# CD1d1 antigen (Cd1d1), Rattus norvegicus

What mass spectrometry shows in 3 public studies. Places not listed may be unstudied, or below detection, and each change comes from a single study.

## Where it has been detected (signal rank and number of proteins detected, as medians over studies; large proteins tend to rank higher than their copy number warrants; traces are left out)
cardiomyocytes: #1500 of 4000 (1 study)
left atrium: #1800 of 5600 (1 study)
bone marrow mesenchymal stromal cells: #2200 of 7300 (1 study)
left ventricle: #2200 of 5400 (1 study)
right atrium: #2400 of 5700 (1 study)
right ventricle: #2500 of 5300 (1 study)